**hrdB – RNA polymerase principal sigma factor HrdB, Streptomyces coelicolor**

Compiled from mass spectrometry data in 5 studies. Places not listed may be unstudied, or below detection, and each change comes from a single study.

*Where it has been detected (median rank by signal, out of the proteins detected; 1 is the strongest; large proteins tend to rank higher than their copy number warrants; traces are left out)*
cultured cells: no. 380 of 1900 (4 studies, 190 to 1100)

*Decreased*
Streptomyces coelicolor colonies grown on SFM agar; strain 9H1A vs wild type: 1.6x (n=3)
70S ribosome fractions from wild-type Streptomyces coelicolor A3(2) cells; tetracycline (0.25 µg/ml, 2 h) vs untreated, in wild type: 1.9x (n=4)